## LOC106599117 (Glycogen debranching enzyme) in Salmo salar

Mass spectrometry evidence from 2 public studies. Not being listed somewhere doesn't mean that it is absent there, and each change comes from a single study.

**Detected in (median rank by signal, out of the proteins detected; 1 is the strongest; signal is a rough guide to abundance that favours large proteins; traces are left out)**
* foodcrust  #66 of 190 (1 study)
* medulla oblongata  #770 of 9100 (1 study)
* optic tectum  #1100 of 9400 (1 study)
* cerebellum  #1800 of 9300 (1 study)
* telencephalon  #2000 of 9700 (1 study)
* pituitary gland  #4800 of 9400 (1 study)